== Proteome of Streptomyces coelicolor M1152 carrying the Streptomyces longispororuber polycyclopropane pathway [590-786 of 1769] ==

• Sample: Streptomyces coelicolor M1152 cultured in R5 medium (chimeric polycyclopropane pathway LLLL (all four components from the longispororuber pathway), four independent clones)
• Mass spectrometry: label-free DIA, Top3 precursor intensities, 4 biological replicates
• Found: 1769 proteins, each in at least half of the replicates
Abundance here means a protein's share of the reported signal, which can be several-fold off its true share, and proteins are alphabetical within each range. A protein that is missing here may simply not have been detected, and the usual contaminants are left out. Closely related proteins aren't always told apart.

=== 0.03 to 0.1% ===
• add1, Adenosine deaminase 1
• alc, Probable allantoicase
• argG, Argininosuccinate synthase
• argS, Arginine--tRNA ligase
• aroA1, 3-phosphoshikimate 1-carboxyvinyltransferase 1
• aroA2, 3-phosphoshikimate 1-carboxyvinyltransferase 2
• atpB, ATP synthase subunit a
• cofD, 2-phospho-L-lactate transferase
• def4, Peptide deformylase 4
• dmdR1, DmdR1 protein
• fabH1, 3-oxoacyl-[acyl-carrier-protein] synthase 3 protein 1
• guaA, GMP synthase [glutamine-hydrolyzing]
• hisD, Histidinol dehydrogenase
• ispD, 2-C-methyl-D-erythritol 4-phosphate cytidylyltransferase
• mca, Mycothiol S-conjugate amidase
• mqnC, Cyclic dehypoxanthine futalosine synthase
• pta, Phosphate acetyltransferase
• qcrB, Ubiquinol-cytochrome c reductase cytochrome b subunit
• SCO0383, Uncharacterized protein
• SCO0490, Putative esterase
• SCO0491, Putative ABC transporter transmembrane protein
• SCO0592, Uncharacterized protein
• SCO0797, Putative integral membrane protein
• SCO0863, Putative integral membrane protein
• SCO1181, Uncharacterized protein
• SCO1289, Putative gntR-family regulatory protein
• SCO1340, Uncharacterized protein
• SCO1463, Putative transcriptional regulator
• SCO1517, Putative secreted protein
• SCO1529, Putative membrane protein
• SCO1548, Uncharacterized protein
• SCO1666, Putative phosphatase
• SCO1699, Putative transcriptional regulator
• SCO1775, Uncharacterized protein
• SCO1794, UPF0098 protein SCO1794
• SCO1815, Probable 3-oxacyl-(Acyl-carrier-protein) reductase
• SCO1831, Putative oxidoreductase
• SCO1858, Uncharacterized protein
• SCO1871, Putative aldehyde dehydrogenase
• SCO1957, Putative fructokinase
• SCO2012, Putative branched chain amino acid transport ATP-binding protein
• SCO2105, Putative transcriptional regulatory protein
• SCO2206, SCO2206 protein
• SCO2300, Uncharacterized protein
• SCO2363, Putative ATP/GTP-binding protein
• SCO2387, Malonyl CoA-acyl carrier protein transacylase
• SCO2593, Uncharacterized protein
• SCO2774, Acyl-CoA dehydrogenase
• SCO2855, Uncharacterized protein
• SCO2863, Putative helicase
• SCO2986, Uncharacterized protein
• SCO3007, Uncharacterized protein
• SCO3013, Putative two-component system response regulator
• SCO3025, Mannose-6-phosphate isomerase
• SCO3058, Putative dipeptidase
• SCO3063, Putative two-component system reponse regulator
• SCO3137, UDP-glucose 4-epimerase
• SCO3548, Putative anti-sigma factor
• SCO3581, Uncharacterized protein
• SCO3815, Putative dihydrolipoamide acyltransferase component
• SCO3817, Putative branched-chain alpha keto acid dehydrogenase E1 alpha subunit
• SCO3857, Putative regulatory protein
• SCO4036, Uncharacterized protein SCO4036
• SCO4067, DNA polymerase III subunit gamma
• SCO4244, Uncharacterized protein
• SCO4331, Uncharacterized protein
• SCO4470, Putative phosphoglycerate mutase
• SCO4474, Putative integral membrane protein
• SCO4548, Putative integral membrane protein
• SCO4637, Uncharacterized protein
• SCO4779, Serine/threonine protein kinase
• SCO4828, Betaine aldehyde dehydrogenase
• SCO4858, Putative succinate dehydrogenase membrane subunit
• SCO4869, Methylmalonyl CoA mutase
• SCO4919, Putative oxidoreductase
• SCO4958, Cystathionine gamma-synthase
• SCO4963, Putative ABC transporter ATP-binding protein
• SCO5005, Hypothetical proten SCK15.07
• SCO5024, Putative oxidoreductase
• SCO5040, Uncharacterized protein
• SCO5111, Putative GTP-binding protein
• SCO5115, BldKD, putative ABC transporter intracellular ATPase subunit
• SCO5144, Putative acyl CoA isomerase
• SCO5354, Homoserine dehydrogenase
• SCO5381, Uncharacterized protein
• SCO5552, Putative regulator
• SCO5592, UPF0109 protein SCO5592
• SCO5629, Putative ATP /GTP-binding protein
• SCO5655, Putative aminotransferase
• SCO5679, Putative aldehyde dehydrogenase
• SCO5971, Uncharacterized protein
• SCO6003, Putative DNA-binding protein
• SCO6008, Probable transcriptional repressor protein
• SCO6310, Putative cytochrome P450
• SCO6452, Putative transport permease protein
• SCO6466, Putative transferase
• SCO6482, Uncharacterized protein
• SCO6484, Uncharacterized protein
• SCO6606, Uncharacterized protein
• SCO6622, Putative ATP/GTP binding protein
• SCO6660, Uncharacterized protein
• SCO6740, Putative D-amino acid oxidase
• SCO6753, Putative nucleotide sugar-1-phosphate transferase
• SCO6800, 2-amino-3-ketobutyrate coenzyme A ligase
• SCO7057, Putative esterase
• sepF2, Cell division protein SepF 2
• tyrS, Tyrosine--tRNA ligase

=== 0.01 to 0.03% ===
• argH, Argininosuccinate lyase
• atpC, ATP synthase epsilon chain
• ectC, L-ectoine synthase
• efp, Elongation factor P
• galK, Galactokinase
• glmS, Glutamine--fructose-6-phosphate aminotransferase [isomerizing]
• glpF, Probable glycerol uptake facilitator protein
• hemB, Delta-aminolevulinic acid dehydratase
• mfd, Transcription-repair-coupling factor
• pdxS, Pyridoxal 5'-phosphate synthase subunit PdxS
• pksC, Serine/threonine-protein kinase PksC
• pyrG, CTP synthase
• pyrR, Bifunctional protein PyrR
• rsfS, Ribosomal silencing factor RsfS
• SCO0199, Putative alcohol dehydrogenase
• SCO0204, Putative luxR family two-component response regulator
• SCO0398, Putative glycosyl transferase
• SCO0462, 2-dehydropantoate 2-reductase
• SCO0683, Uncharacterized protein
• SCO0731, Putative transferase
• SCO0999, Superoxide dismutase
• SCO1087, Putative aldolase
• SCO1089, Uncharacterized protein
• SCO1116, Uncharacterized protein
• SCO1212, Putative ligase
• SCO1366, Uncharacterized protein
• SCO1394, Putative glycosyl hydrolase
• SCO1553, Putative uroporphyrin-III methyltransferase
• SCO1563, Putative acetyltransferase
• SCO1591, Putative 3-hydroxyacyl-CoA dehydrogenase
• SCO1622, 5'-3' exonuclease
• SCO1652, Uncharacterized protein
• SCO1671, Uncharacterized protein
• SCO1706, Putative aldehyde dehydrogenase
• SCO1772, Putative partitioning or sporulation protein
• SCO1919, Uncharacterized protein
• SCO1952, UPF0042 nucleotide-binding protein SCO1952
• SCO2123, Putative esterase/lipase
• SCO2225, Putative isomerase
• SCO2262, Putative oxidoreductase
• SCO2267, Probable heme oxygenase
• SCO2447, Uncharacterized protein
• SCO2627, Putative sugar-phosphate isomerase
• SCO2777, Acetyl/propionyl CoA carboxylase alpha subunit
• SCO2837, Putative secreted protein
• SCO2969, Cell division ATP-binding protein
• SCO3077, Putative cystathionine beta-synthase
• SCO3092, Putative oxidoreductase
• SCO3115, Uncharacterized protein
• SCO3184, Putative penicillin acylase (EC 3.5.1.11)
• SCO3793, Uncharacterized protein
• SCO3800, Putative acyl-CoA dehydrogenase
• SCO3807, Putative hydrolase
• SCO3824, Putative ABC-transporter ATP-binding component
• SCO3887, Putative partitioning or sporulation protein
• SCO3951, Uncharacterized protein
• SCO3956, Putative ABC transporter ATP-binding protein
• SCO4039, Uncharacterized protein
• SCO4238, Putative guanyltransferase
• SCO4298, Putative carboxylesterase
• SCO4441, Putative DNA-binding protein
• SCO4472, Putative secreted protein
• SCO4559, Putative electron transfer oxidoreductase
• SCO4574, NuoM, NADH dehydrogenase subunit
• SCO4596, Putative two-component system response regulator
• SCO4636, UPF0336 protein SCO4636
• SCO4739, Putative lipoprotein
• SCO4797, DNA helicase
• SCO4875, Putative sugar transferase
• SCO4886, Putative sugar ABC transporter ATP-binding protein
• SCO4912, Putative aldehyde dehydrogenase
• SCO4915, Putative integral membrane protein
• SCO5028, Putative ATP-binding protein
• SCO5167, Uncharacterized protein
• SCO5478, Oligopeptide transport system integral membrane protein
• SCO5544, Histidine kinase
• SCO5711, Riboflavin biosynthesis protein
• SCO5717, Uncharacterized protein
• SCO5749, Two-component regulator
• SCO5875, Putative potassium uptake protein
• SCO5973, Putative phosphatase
• SCO6011, Probable ABC-type transmembrane transport protein
• SCO6091, Putative integral membrane protein
• SCO6264, Reductase
• SCO6445, Putative inositol monophosphatase
• SCO6772, Uncharacterized protein
• SCO6828, Putative secreted protein
• SCO7511, Glyceraldehyde-3-phosphate dehydrogenase
• SCO7653, Hypothetical fusion protein
• tal1, Transaldolase 1